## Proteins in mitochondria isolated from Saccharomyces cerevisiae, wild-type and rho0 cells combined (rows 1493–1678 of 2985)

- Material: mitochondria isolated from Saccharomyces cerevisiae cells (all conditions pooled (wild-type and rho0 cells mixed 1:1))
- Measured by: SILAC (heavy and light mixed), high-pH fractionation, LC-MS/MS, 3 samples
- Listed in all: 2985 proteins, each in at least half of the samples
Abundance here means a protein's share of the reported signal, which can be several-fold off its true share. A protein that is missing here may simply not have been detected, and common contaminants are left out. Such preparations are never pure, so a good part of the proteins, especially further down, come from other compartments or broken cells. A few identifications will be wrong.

- PRO3, Pyrroline-5-carboxylate reductase [P32263] | 46 ppm
- HMX1, Heme-binding protein HMX1 [P32339] | 46 ppm, usual location: endoplasmic reticulum
- YKR018C, IML2-like protein YKR018C [P36114] | 46 ppm, usual location: cytoplasm and nucleus
- GLK1, Glucokinase-1 [P17709] | 46 ppm
- DCK1, DOCK-like protein 1 [Q06409] | 46 ppm, usual location: cytoplasm and mitochondrion
- STE18, Guanine nucleotide-binding protein subunit gamma [P18852] | 46 ppm, usual location: membrane
- BOS1, Protein transport protein BOS1 [P25385] | 46 ppm, usual location: Golgi and endoplasmic reticulum
- NNR2, ATP-dependent (S)-NAD(P)H-hydrate dehydratase [P36059] | 46 ppm, usual location: cytoplasm
- ERG20, Farnesyl pyrophosphate synthase [P08524] | 46 ppm
- RPN3, 26S proteasome regulatory subunit RPN3 [P40016] | 46 ppm
- RSC30/YHR054C, Chromatin structure-remodeling complex protein RSC30 [P38781] | 46 ppm, usual location: nucleus
- VBA4, Vacuolar basic amino acid transporter 4 [Q04602] | 46 ppm, usual location: vacuole
- DBF2, Cell cycle protein kinase DBF2 [P22204] | 46 ppm, usual location: cytoplasm and cytoskeleton
- YPT32, GTP-binding protein YPT32/YPT11 [P51996] | 46 ppm, usual location: Golgi
- EMC3, ER membrane protein complex subunit 3 [P36039] | 45 ppm, usual location: endoplasmic reticulum
- MRS1, Mitochondrial RNA-splicing protein MRS1 [P07266] | 45 ppm, usual location: mitochondrion
- FPS1, Glycerol uptake/efflux facilitator protein [P23900] | 45 ppm, usual location: membrane
- PRE5, Proteasome subunit alpha type-6 [P40302] | 45 ppm, usual location: cytoplasm and nucleus
- WWM1, WW domain-containing protein WWM1 [P43582] | 45 ppm, usual location: cytoplasm and nucleus
- THR4, Threonine synthase [P16120] | 45 ppm
- COQ4, Ubiquinone biosynthesis protein COQ4, mitochondrial [O13525] | 45 ppm, usual location: mitochondrion
- PAM1, Protein PAM1 [P37304] | 45 ppm
- PAR32, Protein PAR32 [Q12515] | 45 ppm, usual location: cytoplasm
- COX11, Cytochrome c oxidase assembly protein COX11, mitochondrial [P19516] | 45 ppm, usual location: mitochondrion
- ARF1, ADP-ribosylation factor 1 [P11076] | 44 ppm, usual location: Golgi
- RPN8, 26S proteasome regulatory subunit RPN8 [Q08723] | 44 ppm
- CMC2, COX assembly mitochondrial protein 2 [Q3E7A4] | 44 ppm, usual location: mitochondrion
- AVT7, Vacuolar amino acid transporter 7 [P40501] | 44 ppm, usual location: vacuole
- RPS30B/RPS30A, Small ribosomal subunit protein eS30B [P0CX34] | 44 ppm, usual location: cytoplasm
- CMS1, Protein CMS1 [Q07897] | 44 ppm, usual location: nucleus
- SCS3, Acyl-coenzyme A diphosphatase SCS3 [P53012] | 44 ppm, usual location: endoplasmic reticulum
- CYC7, Cytochrome c isoform 2 [P00045] | 44 ppm, usual location: mitochondrion
- AKR1, Palmitoyltransferase AKR1 [P39010] | 44 ppm, usual location: early endosome membrane and Golgi
- RGD1, RHO GTPase-activating protein RGD1 [P38339] | 44 ppm, usual location: cytoplasm
- NOT3, General negative regulator of transcription subunit 3 [P06102] | 44 ppm, usual location: cytoplasm and nucleus
- AIM25, Altered inheritance rate of mitochondria protein 25 [P47140] | 44 ppm, usual location: mitochondrion
- RPT2, 26S proteasome regulatory subunit 4 homolog [P40327] | 44 ppm, usual location: cytoplasm and nucleus
- CBP2, Cytochrome B pre-mRNA-processing protein 2 [P03874] | 44 ppm, usual location: mitochondrion
- CCT7, T-complex protein 1 subunit eta [P42943] | 44 ppm, usual location: cytoplasm
- GET4, Golgi to ER traffic protein 4 [Q12125] | 43 ppm, usual location: cytoplasm
- YCR016W, Uncharacterized protein YCR016W [P25617] | 43 ppm
- YHR127W, Uncharacterized protein YHR127W [P38833] | 43 ppm
- UTP30, Ribosome biogenesis protein UTP30 [P36144] | 43 ppm, usual location: nucleus and nucleolus
- OST6, Dolichyl-diphosphooligosaccharide--protein glycosyltransferase subunit OST6 [Q03723] | 43 ppm, usual location: endoplasmic reticulum
- ATF2, Alcohol O-acetyltransferase 2 [P53296] | 43 ppm, usual location: lipid droplet and endoplasmic reticulum
- RNA14, mRNA 3'-end-processing protein RNA14 [P25298] | 43 ppm, usual location: nucleus and cytoplasm
- YIP1, Protein transport protein YIP1 [P53039] | 43 ppm, usual location: endoplasmic reticulum and Golgi
- PBY1, Probable tubulin--tyrosine ligase PBY1 [P38254] | 43 ppm, usual location: cytoplasm and p-body
- CTS1, Endochitinase [P29029] | 42 ppm, usual location: secreted and cell wall
- RNT1, Ribonuclease 3 [Q02555] | 42 ppm
- SBH1, Protein transport protein SBH1 [P52870] | 42 ppm, usual location: endoplasmic reticulum
- COX23, Cytochrome c oxidase-assembly factor COX23, mitochondrial [P38824] | 42 ppm, usual location: cytoplasm and mitochondrion
- EAP1, Protein EAP1 [P36041] | 42 ppm, usual location: cytoplasm
- KEX1, Pheromone-processing carboxypeptidase KEX1 [P09620] | 42 ppm, usual location: Golgi
- SIR3, Regulatory protein SIR3 [P06701] | 42 ppm, usual location: nucleus
- SAC3, Nuclear mRNA export protein SAC3 [P46674] | 42 ppm, usual location: nucleus
- STV1, V-type proton ATPase subunit a, Golgi isoform [P37296] | 42 ppm, usual location: endosome membrane and Golgi
- NEO1, Phospholipid-transporting ATPase NEO1 [P40527] | 42 ppm, usual location: endosome membrane and Golgi
- SEC16, COPII coat assembly protein SEC16 [P48415] | 42 ppm, usual location: endoplasmic reticulum
- NAT1, N-terminal acetyltransferase A complex subunit NAT1 [P12945] | 42 ppm, usual location: cytoplasm
- TWF1, Twinfilin-1 [P53250] | 42 ppm, usual location: cytoplasm and cytoskeleton
- GEM1, Mitochondrial Rho GTPase 1 [P39722] | 42 ppm, usual location: mitochondrion
- MAD1, Spindle assembly checkpoint component MAD1 [P40957] | 42 ppm, usual location: nucleus
- GNT1, Glucose N-acetyltransferase 1 [Q12096] | 41 ppm, usual location: Golgi and vacuole
- ARE1, Sterol O-acyltransferase 1 [P25628] | 41 ppm, usual location: endoplasmic reticulum
- YGL082W, Uncharacterized protein YGL082W [P53155] | 41 ppm, usual location: cytoplasm and nucleus
- TMA20, Translation machinery-associated protein 20 [P89886] | 41 ppm, usual location: cytoplasm
- PGA1, GPI mannosyltransferase 2 subunit PGA1 [P53896] | 41 ppm, usual location: endoplasmic reticulum
- FUR1, Uracil phosphoribosyltransferase [P18562] | 41 ppm
- ALR1, Magnesium transporter ALR1 [Q08269] | 41 ppm, usual location: cell membrane
- ERG29, Ergosterol biosynthesis protein 29 [P40207] | 41 ppm, usual location: endoplasmic reticulum
- UBP1, Ubiquitin carboxyl-terminal hydrolase 1 [P25037] | 41 ppm
- MRP49, Large ribosomal subunit protein mL61 [P32388] | 41 ppm, usual location: mitochondrion
- APJ1, J domain-containing protein APJ1 [P53940] | 41 ppm, usual location: cytoplasm and nucleus
- SMC1, Structural maintenance of chromosomes protein 1 [P32908] | 41 ppm, usual location: nucleus and chromosome
- MHR1, Large ribosomal subunit protein mL67 [Q06630] | 41 ppm, usual location: nucleus and mitochondrion
- AIM18, Altered inheritance of mitochondria protein 18, mitochondrial [P38884] | 41 ppm, usual location: mitochondrion
- MRPL38, Large ribosomal subunit protein uL14m [P35996] | 41 ppm, usual location: mitochondrion
- ERP3, Protein ERP3 [Q12403] | 41 ppm, usual location: endoplasmic reticulum
- UME1, Transcriptional regulatory protein UME1 [Q03010] | 41 ppm, usual location: cytoplasm and nucleus
- LSM1, LSM1-LSM7 complex subunit LSM1 [P47017] | 41 ppm, usual location: nucleus and cytoplasm
- IRR1, Cohesin subunit SCC3 [P40541] | 40 ppm, usual location: nucleus and chromosome
- NUP60, Nucleoporin NUP60 [P39705] | 40 ppm, usual location: nucleus and nuclear pore complex
- IKI3, Elongator complex protein 1 [Q06706] | 40 ppm, usual location: cytoplasm and nucleus
- MSS2, Protein MSS2, mitochondrial [P40990] | 40 ppm, usual location: mitochondrion
- WHI3, Protein WHI3 [P34761] | 40 ppm
- DPP1, Diacylglycerol pyrophosphate phosphatase 1 [Q05521] | 40 ppm, usual location: vacuole
- IMP2', Sugar utilization regulatory protein IMP2 [P32351] | 40 ppm
- LAP2, Leucine aminopeptidase 2 [Q10740] | 40 ppm, usual location: cytoplasm and nucleus
- FCY2, Purine-cytosine permease FCY2 [P17064] | 40 ppm, usual location: membrane
- TAF2, Transcription initiation factor TFIID subunit 2 [P23255] | 40 ppm, usual location: nucleus
- TAF4, Transcription initiation factor TFIID subunit 4 [P50105] | 40 ppm, usual location: nucleus
- MRPL37, Large ribosomal subunit protein mL54 [P36532] | 40 ppm, usual location: mitochondrion
- PEP5, E3 ubiquitin-protein ligase PEP5 [P12868] | 40 ppm, usual location: vacuole
- DHR2, Probable ATP-dependent RNA helicase DHR2 [P36009] | 40 ppm, usual location: nucleus and nucleolus
- MSS1, tRNA modification GTPase MSS1, mitochondrial [P32559] | 40 ppm, usual location: mitochondrion
- RAX1, Bud site selection protein RAX1 [Q08760] | 40 ppm, usual location: cell membrane and bud neck
- HSP82, ATP-dependent molecular chaperone HSP82 [P02829] | 40 ppm, usual location: cytoplasm
- PHO84, Inorganic phosphate transporter PHO84 [P25297] | 39 ppm, usual location: cell membrane and vacuole
- MRPS5, Small ribosomal subunit protein uS5m [P33759] | 39 ppm, usual location: mitochondrion
- MYO4, Myosin-4 [P32492] | 39 ppm, usual location: bud
- RRP14, Ribosomal RNA-processing protein 14 [P36080] | 39 ppm, usual location: nucleus and nucleolus
- MAM3, Protein MAM3 [Q12296] | 39 ppm, usual location: vacuole
- UBA4, Adenylyltransferase and sulfurtransferase UBA4 [P38820] | 39 ppm, usual location: cytoplasm and cytosol
- YSC83, UPF0744 protein YSC83 [P32792] | 39 ppm, usual location: mitochondrion
- MIT1, Transcriptional regulator MIT1 [P40002] | 39 ppm, usual location: cytoplasm and nucleus
- COQ10, Coenzyme Q-binding protein COQ10, mitochondrial [Q08058] | 39 ppm, usual location: mitochondrion
- RPL36B, Large ribosomal subunit protein eL36B [O14455] | 39 ppm, usual location: cytoplasm
- MDM35, Mitochondrial distribution and morphology protein 35 [O60200] | 39 ppm, usual location: cytoplasm and nucleus
- NAB3, Nuclear polyadenylated RNA-binding protein 3 [P38996] | 39 ppm, usual location: nucleus and nucleoplasm
- RET1, DNA-directed RNA polymerase III subunit RPC2 [P22276] | 39 ppm, usual location: nucleus
- RSM7, Small ribosomal subunit protein uS7m [P47150] | 38 ppm, usual location: mitochondrion
- MUP1, High-affinity methionine permease [P50276] | 38 ppm, usual location: membrane
- MRPS18, Small ribosomal subunit protein uS11m [P42847] | 38 ppm, usual location: mitochondrion
- MSM1, Methionine--tRNA ligase, mitochondrial [P22438] | 38 ppm, usual location: mitochondrion
- MDG1, Signal transduction protein MDG1 [P53885] | 38 ppm, usual location: cell membrane
- SHE9, Sensitive to high expression protein 9, mitochondrial [Q04172] | 38 ppm, usual location: mitochondrion
- GIS2, Zinc finger protein GIS2 [P53849] | 38 ppm, usual location: cytoplasm
- RML2, Large ribosomal subunit protein uL2m [P32611] | 38 ppm, usual location: mitochondrion
- FMC1, ATP synthase assembly factor FMC1, mitochondrial [P40491] | 38 ppm, found in 2 of 3, usual location: mitochondrion
- YMR226C, NADP-dependent 3-hydroxy acid dehydrogenase [Q05016] | 38 ppm, usual location: cytoplasm and nucleus
- NNF2, Protein NNF2 [P53253] | 38 ppm, usual location: endoplasmic reticulum
- SEC10, Exocyst complex component SEC10 [Q06245] | 38 ppm
- KIN2, Serine/threonine-protein kinase KIN2 [P13186] | 38 ppm, usual location: cytoplasm and cell membrane
- RAI1, Decapping nuclease RAI1 [P53063] | 38 ppm, usual location: nucleus
- YIF1, Protein transport protein YIF1 [P53845] | 38 ppm, usual location: endoplasmic reticulum and Golgi
- TMA22, Translation machinery-associated protein 22 [P47089] | 38 ppm, usual location: cytoplasm
- TRX2, Thioredoxin-2 [P22803] | 38 ppm, usual location: cytoplasm and Golgi
- LYS14, Lysine biosynthesis regulatory protein LYS14 [P40971] | 38 ppm, usual location: nucleus
- SCD6, Protein SCD6 [P45978] | 38 ppm, usual location: cytoplasm and p-body
- MRPL25, Large ribosomal subunit protein mL59 [P23369] | 38 ppm, usual location: mitochondrion
- EFG1, rRNA-processing protein EFG1 [Q3E705] | 37 ppm, usual location: nucleus and nucleolus
- RPO31, DNA-directed RNA polymerase III subunit RPC1 [P04051] | 37 ppm, usual location: nucleus
- SEC5, Exocyst complex component SEC5 [P89102] | 37 ppm
- SWI3, SWI/SNF complex subunit SWI3 [P32591] | 37 ppm, usual location: nucleus
- PPN1, Endopolyphosphatase [Q04119] | 37 ppm, usual location: vacuole and cytoplasm
- REP1, Partitioning protein REP1 [P03871] | 37 ppm, usual location: nucleus
- TPD3, Protein phosphatase PP2A regulatory subunit A [P31383] | 37 ppm
- CSG2, Mannosyl phosphorylinositol ceramide synthase regulatory protein CSG2 [P35206] | 37 ppm, usual location: endoplasmic reticulum
- LCB5, Sphingoid long chain base kinase 5 [Q06147] | 37 ppm, usual location: Golgi
- HXK1, Hexokinase-1 [P04806] | 37 ppm
- MRPS9, Small ribosomal subunit protein uS9m [P38120] | 37 ppm, usual location: mitochondrion
- YGL041W-A, Uncharacterized protein YGL041W-A, mitochondrial [P0C5N3] | 37 ppm, usual location: mitochondrion
- POP2, Poly(A) ribonuclease POP2 [P39008] | 37 ppm, usual location: cytoplasm and nucleus
- PER33, Pore and endoplasmic reticulum protein of 33 kDa [Q12144] | 37 ppm, usual location: endoplasmic reticulum and nucleus
- RSM22, Ribosome assembly protein RSM22, mitochondrial [P36056] | 37 ppm, usual location: mitochondrion
- CMC1, COX assembly mitochondrial protein [P36064] | 37 ppm, usual location: mitochondrion
- VMA22, Vacuolar ATPase assembly protein VMA22 [P38784] | 37 ppm
- SCY1, Protein kinase-like protein SCY1 [P53009] | 37 ppm
- SPB4, ATP-dependent rRNA helicase SPB4 [P25808] | 37 ppm, usual location: nucleus and nucleolus
- UFD1, Ubiquitin fusion degradation protein 1 [P53044] | 36 ppm
- PET123, Small ribosomal subunit protein mS26 [P17558] | 36 ppm, usual location: mitochondrion
- YOR283W, Broad-specificity phosphatase YOR283W [Q12040] | 36 ppm, usual location: cytoplasm and nucleus
- TRS31, Trafficking protein particle complex subunit 31 [Q03337] | 36 ppm, usual location: Golgi and endoplasmic reticulum
- ENT1, Epsin-1 [Q12518] | 36 ppm, usual location: cytoplasm and membrane
- MOB1, DBF2 kinase activator protein MOB1 [P40484] | 36 ppm, usual location: cytoplasm and nucleus
- TIM18, Mitochondrial import inner membrane translocase subunit TIM18 [Q08749] | 36 ppm, usual location: mitochondrion
- SWH1, Oxysterol-binding protein homolog 1 [P35845] | 36 ppm, usual location: Golgi and nucleus
- YLR257W, Uncharacterized protein YLR257W [Q06146] | 36 ppm, usual location: cytoplasm
- MIX14, Mitochondrial intermembrane space cysteine motif-containing protein MIX14 [Q04341] | 36 ppm, usual location: mitochondrion
- TAL1, Transaldolase [P15019] | 36 ppm
- RNR1, Ribonucleoside-diphosphate reductase large chain 1 [P21524] | 36 ppm, usual location: cytoplasm
- RRP6, Exosome complex exonuclease RRP6 [Q12149] | 36 ppm, usual location: nucleus and nucleolus
- LYP1, Lysine-specific permease [P32487] | 36 ppm, usual location: membrane
- NUS1, Dehydrodolichyl diphosphate synthase complex subunit NUS1 [Q12063] | 36 ppm, usual location: endoplasmic reticulum and lipid droplet
- ITC1, Imitation switch two complex protein 1 [P53125] | 36 ppm, usual location: nucleus
- IOC3, ISWI one complex protein 3 [P43596] | 35 ppm, usual location: nucleus
- CUE5, Ubiquitin-binding protein CUE5 [Q08412] | 35 ppm, usual location: cytoplasm
- MSH2, DNA mismatch repair protein MSH2 [P25847] | 35 ppm, usual location: nucleus
- PRO1, Glutamate 5-kinase [P32264] | 35 ppm, usual location: cytoplasm
- MRPS17, Small ribosomal subunit protein uS17m [Q03246] | 35 ppm, usual location: mitochondrion
- CPP1, Lipid-anchored plasma membrane protein CPP1 [P38216] | 35 ppm, usual location: cell membrane
- DRS2, Phospholipid-transporting ATPase DRS2 [P39524] | 35 ppm, usual location: Golgi and endosome membrane
- ERP5, Protein ERP5 [P38819] | 35 ppm, usual location: endoplasmic reticulum
- SNF5, SWI/SNF chromatin-remodeling complex subunit SNF5 [P18480] | 35 ppm, usual location: nucleus
- RPN9, 26S proteasome regulatory subunit RPN9 [Q04062] | 35 ppm
- ECM16, Probable ATP-dependent RNA helicase DHR1 [Q04217] | 35 ppm, usual location: nucleus and nucleolus
- EMI1, Early meiotic induction protein 1 [Q04406] | 35 ppm
- MNR2, Manganese resistance protein MNR2 [P35724] | 35 ppm, usual location: membrane
- TPS3, Trehalose synthase complex regulatory subunit TPS3 [P38426] | 35 ppm, found in 2 of 3, usual location: cytoplasm
- VPS35, Vacuolar protein sorting-associated protein 35 [P34110] | 34 ppm, usual location: membrane
- VAC14, Vacuole morphology and inheritance protein 14 [Q06708] | 34 ppm, usual location: vacuole
- MRH4, ATP-dependent RNA helicase MRH4, mitochondrial [P53166] | 34 ppm, usual location: mitochondrion
- AIM32, Altered inheritance of mitochondria protein 32 [Q04689] | 34 ppm
- ALG13, UDP-N-acetylglucosamine transferase subunit ALG13 [P53178] | 34 ppm, usual location: endoplasmic reticulum
- TBF1, Protein TBF1 [Q02457] | 34 ppm, usual location: nucleus and chromosome